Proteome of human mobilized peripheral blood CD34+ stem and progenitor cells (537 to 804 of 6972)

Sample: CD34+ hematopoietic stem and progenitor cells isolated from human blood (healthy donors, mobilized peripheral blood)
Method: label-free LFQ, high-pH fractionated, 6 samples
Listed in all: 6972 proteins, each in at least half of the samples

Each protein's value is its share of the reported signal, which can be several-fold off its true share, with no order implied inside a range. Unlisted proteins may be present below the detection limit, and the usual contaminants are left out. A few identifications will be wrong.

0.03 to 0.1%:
ATP-binding cassette sub-family F member 1 (ABCF1); Alpha-centractin (ACTR1A); Apoptosis-inducing factor 1, mitochondrial (AIFM1); Aldo-keto reductase family 1 member C3 (AKR1C3); Aflatoxin B1 aldehyde reductase member 2 (AKR7A2); THO complex subunit 4 (ALYREF); Annexin A4 (ANXA4); Annexin A7 (ANXA7); AP-2 complex subunit alpha-1 (AP2A1); AP-2 complex subunit beta (AP2B1); Apoptosis inhibitor 5 (API5); ATPase family AAA domain-containing protein 3A (ATAD3A); Sarcoplasmic/endoplasmic reticulum calcium ATPase 2 (ATP2A2); ATP synthase F(1) complex subunit gamma, mitochondrial (ATP5F1C); ATPase inhibitor, mitochondrial (ATP5IF1); ATP synthase peripheral stalk subunit b, mitochondrial (ATP5PB); V-type proton ATPase catalytic subunit A (ATP6V1A); B-cell receptor-associated protein 31 (BCAP31); Biliverdin reductase A (BLVRA); Calcyclin-binding protein (CACYBP); Calpain small subunit 1 (CAPNS1); F-actin-capping protein subunit alpha-2 (CAPZA2); Hsp90 co-chaperone Cdc37 (CDC37); CUGBP Elav-like family member 2 (CELF2); MICOS complex subunit MIC19 (CHCHD3).
Cold-inducible RNA-binding protein (CIRBP); Cytosolic non-specific dipeptidase (CNDP2); Calponin-2 (CNN2); Coatomer subunit gamma-1 (COPG1); Coronin-7 (CORO7); Cytochrome c oxidase subunit 5A, mitochondrial (COX5A); Quinone oxidoreductase (CRYZ); Citrate synthase, mitochondrial (CS); Cysteine and glycine-rich protein 1 (CSRP1); C-terminal-binding protein 1 (CTBP1); NADPH oxidase 2 (CYBB); DAZ-associated protein 1 (DAZAP1); Probable ATP-dependent RNA helicase DDX46 (DDX46); Probable ATP-dependent RNA helicase DDX6 (DDX6); Protein diaphanous homolog 1 (DIAPH1); Dihydrolipoyllysine-residue succinyltransferase component of 2-oxoglutarate dehydrogenase complex, mitochondrial (DLST); Dynamin-1-like protein (DNM1L); Dynamin-2 (DNM2); Dedicator of cytokinesis protein 8 (DOCK8); Early endosome antigen 1 (EEA1); Eukaryotic translation initiation factor 3 subunit I (EIF3I); Eukaryotic translation initiation factor 4 gamma 1 (EIF4G1); Eukaryotic translation initiation factor 5B (EIF5B); Protein flightless-1 homolog (FLII); Glycine--tRNA ligase (GARS1).
Guanine nucleotide-binding protein G(I)/G(S)/G(T) subunit beta-1 (GNB1); Glutathione peroxidase 1 (GPX1); Glyoxylate reductase/hydroxypyruvate reductase (GRHPR); Eukaryotic peptide chain release factor GTP-binding subunit ERF3A (GSPT1); Glutathione S-transferase kappa 1 (GSTK1); HLA class I histocompatibility antigen, A alpha chain (HLA-A); High mobility group protein HMG-I/HMG-Y (HMGA1); Heterogeneous nuclear ribonucleoprotein H3 (HNRNPH3); Heat shock protein 105 kDa (HSPH1); Hypoxia up-regulated protein 1 (HYOU1); Pro-interleukin-16 (IL16); Phosphatidylinositol 3,4,5-trisphosphate 5-phosphatase 1 (INPP5D); Importin-5 (IPO5); Kinesin-1 heavy chain (KIF5B); Lon protease homolog, mitochondrial (LONP1); Lipopolysaccharide-responsive and beige-like anchor protein (LRBA); Methionine--tRNA ligase, cytoplasmic (MARS1); DNA mismatch repair protein Msh2 (MSH2); Major vault protein (MVP); Unconventional myosin-Ig (MYO1G); NADH-ubiquinone oxidoreductase 75 kDa subunit, mitochondrial (NDUFS1); NPC intracellular cholesterol transporter 2 (NPC2); Puromycin-sensitive aminopeptidase (NPEPPS); Vesicle-fusing ATPase (NSF); RNA cytosine C(5)-methyltransferase NSUN2 (NSUN2).
Nuclear pore complex protein Nup50 (NUP50); Obg-like ATPase 1 (OLA1); Platelet-activating factor acetylhydrolase IB subunit beta (PAFAH1B1); Programmed cell death protein 4 (PDCD4); Sister chromatid cohesion protein PDS5 homolog A (PDS5A); Sister chromatid cohesion protein PDS5 homolog B (PDS5B); ATP-dependent 6-phosphofructokinase, platelet type (PFKP); 6-phosphogluconolactonase (PGLS); Phosphoglucomutase-1 (PGM1); Pinin (PNN); Purine nucleoside phosphorylase (PNP); Inorganic pyrophosphatase (PPA1); cAMP-dependent protein kinase type I-alpha regulatory subunit (PRKAR1A); Glucosidase 2 subunit beta (PRKCSH); Pre-mRNA-processing factor 6 (PRPF6); Ribose-phosphate pyrophosphokinase 2 (PRPS2); Proteasome subunit alpha type-2 (PSMA2); Proteasome subunit alpha type-3 (PSMA3); Proteasome subunit beta type-1 (PSMB1); Proteasome subunit beta type-8 (PSMB8); 26S proteasome regulatory subunit 4 (PSMC1); 26S proteasome regulatory subunit 6A (PSMC3); 26S proteasome regulatory subunit 8 (PSMC5); Paraspeckle component 1 (PSPC1); Poly(U)-binding-splicing factor PUF60 (PUF60).
Ras-related protein Rab-11B (RAB11B/RAB11A); Ras-related protein Rab-1A (RAB1A); Ras-related protein Rab-7a (RAB7A); UV excision repair protein RAD23 homolog B (RAD23B); Ras-related protein Rap-1b (RAP1B); RNA-binding protein 3 (RBM3); CapZ-interacting protein (RCSD1); Ribonuclease T2 (RNASET2); Large ribosomal subunit protein uL13 (RPL13A); Large ribosomal subunit protein eL22 (RPL22); Large ribosomal subunit protein uL14 (RPL23); Large ribosomal subunit protein eL24 (RPL24); Large ribosomal subunit protein eL27 (RPL27); Large ribosomal subunit protein eL34 (RPL34); Large ribosomal subunit protein eL33 (RPL35A); Large ribosomal subunit protein eL42 (RPL36A); Large ribosomal subunit protein P1 (RPLP1); Dolichyl-diphosphooligosaccharide--protein glycosyltransferase subunit 2 (RPN2); Small ribosomal subunit protein eS27 (RPS27); Small ribosomal subunit protein eS28 (RPS28); Ribosomal L1 domain-containing protein 1 (RSL1D1); RNA transcription, translation and transport factor protein (RTRAF); SUMO-activating enzyme subunit 1 (SAE1); Scaffold attachment factor B2 (SAFB2); Spliceosome associated factor 3, U4/U6 recycling protein (SART3).
Sterol carrier protein 2 (SCP2); Protein transport protein Sec31A (SEC31A); Serpin B9 (SERPINB9); SH3 domain-binding glutamic acid-rich-like protein 3 (SH3BGRL3); Solute carrier family 25 member 3 (SLC25A3); SWI/SNF-related matrix-associated actin-dependent regulator of chromatin subfamily A member 2 (SMARCA2); SWI/SNF-related matrix-associated actin-dependent regulator of chromatin subfamily A member 5 (SMARCA5); Small nuclear ribonucleoprotein-associated proteins B and B' (SNRPB); Small nuclear ribonucleoprotein Sm D1 (SNRPD1); Sorting nexin-2 (SNX2); Sorcin (SRI); Signal recognition particle 9 kDa protein (SRP9); Serine/arginine-rich splicing factor 2 (SRSF2); Hsc70-interacting protein (ST13/ST13P5); Signal transducer and activator of transcription 1-alpha/beta (STAT1); Signal transducer and activator of transcription 5A (STAT5A); TATA-binding protein-associated factor 2N (TAF15); TAR DNA-binding protein 43 (TARDBP); Threonine--tRNA ligase 1, cytoplasmic (TARS1); Tubulin-specific chaperone A (TBCA); Transcription elongation factor A protein 1 (TCEA1); Treacle protein (TCOF1); Testin (TES); Tumor protein D54 (TPD52L2); E3 ubiquitin/ISG15 ligase TRIM25 (TRIM25).
Thioredoxin-like protein 1 (TXNL1); Thymidine phosphorylase (TYMP); Ubiquitin-like modifier-activating enzyme 6 (UBA6); Ubiquitin-conjugating enzyme E2 N (UBE2N); E3 ubiquitin-protein ligase UBR4 (UBR4); UDP-glucose:glycoprotein glucosyltransferase 1 (UGGT1); Regulator of nonsense transcripts 1 (UPF1); General vesicular transport factor p115 (USO1); Ubiquitin carboxyl-terminal hydrolase 14 (USP14); Ubiquitin carboxyl-terminal hydrolase 7 (USP7); Tryptophan--tRNA ligase, cytoplasmic (WARS1); Exportin-1 (XPO1); 5'-3' exoribonuclease 2 (XRN2); Y-box-binding protein 1 (YBX1); 14-3-3 protein eta (YWHAH).

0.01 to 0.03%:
Putative protein-lysine deacylase ABHD14B (ABHD14B); Medium-chain specific acyl-CoA dehydrogenase, mitochondrial (ACADM); Acetyl-CoA acetyltransferase, cytosolic (ACAT2); Alpha-actinin-1 (ACTN1); Acidic leucine-rich nuclear phosphoprotein 32 family member E (ANP32E); Rho GTPase-activating protein 4 (ARHGAP4); Rho GTPase-activating protein 45 (ARHGAP45); Rho guanine nucleotide exchange factor 1 (ARHGEF1); AT-rich interactive domain-containing protein 1A (ARID1A); Actin-related protein 2/3 complex subunit 5 (ARPC5); Beta-arrestin-1 (ARRB1); Sodium/potassium-transporting ATPase subunit alpha-1 (ATP1A1); Tyrosine-protein kinase BAZ1B (BAZ1B); Flavin reductase (NADPH) (BLVRB); Mitotic checkpoint protein BUB3 (BUB3); Cell division cycle and apoptosis regulator protein 1 (CCAR1); CDKN2A-interacting protein (CDKN2AIP); Cytoskeleton-associated protein 5 (CKAP5); Catechol O-methyltransferase (COMT); Coatomer subunit beta' (COPB2); Cytochrome c oxidase subunit 5B, mitochondrial (COX5B); Cytochrome c oxidase subunit 6B1 (COX6B1); Carnitine O-palmitoyltransferase 1, liver isoform (CPT1A); Dynactin subunit 2 (DCTN2); Probable ATP-dependent RNA helicase DDX23 (DDX23); ATP-dependent RNA helicase DDX42 (DDX42); Neutrophil defensin 3 (DEFA3); Deoxyuridine 5'-triphosphate nucleotidohydrolase, mitochondrial (DUT).
Proteasome adapter and scaffold protein ECM29 (ECPAS); Elongation factor 1-beta (EEF1B2); Eukaryotic translation initiation factor 4H (EIF4H); Eukaryotic translation initiation factor 6 (EIF6); Constitutive coactivator of PPAR-gamma-like protein 1 (FAM120A); Phenylalanine--tRNA ligase alpha subunit (FARSA); Ras GTPase-activating protein-binding protein 1 (G3BP1); Galactokinase (GALK1); Lactoylglutathione lyase (GLO1); Glutathione reductase, mitochondrial (GSR); Histone H2A type 2-B (H2AC21); Histone deacetylase 1 (HDAC1); Vigilin (HDLBP); High mobility group protein B3 (HMGB3); Isovaleryl-CoA dehydrogenase, mitochondrial (IVD); Leucine-rich repeat-containing protein 59 (LRRC59); Muscleblind-like protein 1 (MBNL1); NAD-dependent malic enzyme, mitochondrial (ME2); Methyl-CpG-binding protein 2 (MECP2); Double-strand break repair protein MRE11 (MRE11); Protein LYRIC (MTDH); Unconventional myosin-If (MYO1F); Nascent polypeptide-associated complex subunit alpha, muscle-specific form (NACA); N-acetylneuraminate-9-phosphate synthase (NANS); Omega-amidase NIT2 (NIT2); NSFL1 cofactor p47 (NSFL1C); Nuclear pore complex protein Nup205 (NUP205); Dynamin-like GTPase OPA1, mitochondrial (OPA1).
Succinyl-CoA:3-ketoacid coenzyme A transferase 1, mitochondrial (OXCT1); Platelet-activating factor acetylhydrolase IB subunit alpha1 (PAFAH1B3); Protein RRP5 homolog (PDCD11); Pyruvate dehydrogenase E1 component subunit alpha, somatic form, mitochondrial (PDHA1); DNA-directed RNA polymerase II subunit RPB1 (POLR2A); DNA-directed RNA polymerase II subunit RPB2 (POLR2B); Inorganic pyrophosphatase 2, mitochondrial (PPA2); Protein phosphatase 1F (PPM1F); Protein phosphatase 1G (PPM1G); cAMP-dependent protein kinase catalytic subunit beta (PRKACB); Protein PRRC2C (PRRC2C); 26S proteasome non-ATPase regulatory subunit 3 (PSMD3); Ras-related protein Rab-14 (RAB14); Ran GTPase-activating protein 1 (RANGAP1); ATP-dependent DNA helicase Q1 (RECQL); Large ribosomal subunit protein uL29 (RPL35); Large ribosomal subunit protein eL36 (RPL36); Large ribosomal subunit protein eL43 (RPL37A); Large ribosomal subunit protein eL38 (RPL38); Small ribosomal subunit protein uS19 (RPS15); Small ribosomal subunit protein eS26 (RPS26/RPS26P11); Succinate dehydrogenase [ubiquinone] iron-sulfur subunit, mitochondrial (SDHB); Vesicle-trafficking protein SEC22b (SEC22B); Splicing factor 3A subunit 3 (SF3A3); STE20-like serine/threonine-protein kinase (SLK); SAFB-like transcription modulator (SLTM); Structural maintenance of chromosomes protein 4 (SMC4); U2 small nuclear ribonucleoprotein A' (SNRPA1).
Small nuclear ribonucleoprotein F (SNRPF); Serine/arginine repetitive matrix protein 2 (SRRM2); Signal transducer and activator of transcription 3 (STAT3); Activated RNA polymerase II transcriptional coactivator p15 (SUB1); Succinate--CoA ligase [ADP-forming] subunit beta, mitochondrial (SUCLA2); Serine/threonine-protein kinase TAO3 (TAOK3); F-box-like/WD repeat-containing protein TBL1XR1 (TBL1XR1); Transcription elongation regulator 1 (TCERG1); Translin (TSN); Tubulin--tyrosine ligase-like protein 12 (TTLL12); Thioredoxin reductase 1, cytoplasmic (TXNRD1); Ubiquitin-conjugating enzyme E2 L3 (UBE2L3); Vesicle-associated membrane protein 8 (VAMP8); Vesicle-associated membrane protein-associated protein A (VAPA); Synaptic vesicle membrane protein VAT-1 homolog (VAT1); Non-selective voltage-gated ion channel VDAC3 (VDAC3); Intermembrane lipid transfer protein VPS13C (VPS13C); YLP motif-containing protein 1 (YLPM1); Zinc finger protein 512 (ZNF512).